== CHLRE_01g019250v5 – NAD-dependent epimerase/dehydratase domain-containing protein in Chlamydomonas reinhardtii ==

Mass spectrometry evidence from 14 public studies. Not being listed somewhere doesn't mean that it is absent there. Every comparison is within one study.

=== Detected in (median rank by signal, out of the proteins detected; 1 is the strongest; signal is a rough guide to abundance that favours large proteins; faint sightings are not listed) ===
- cultured cells	rank 520 of 2600 (12 studies, middle half 360 to 650)

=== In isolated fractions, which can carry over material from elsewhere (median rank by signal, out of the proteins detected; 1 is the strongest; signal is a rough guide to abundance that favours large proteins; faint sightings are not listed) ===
- cultured cells, membranes	rank 460 of 1800 (1 study)
- cultured cells, thylakoids	rank 650 of 2200 (1 study)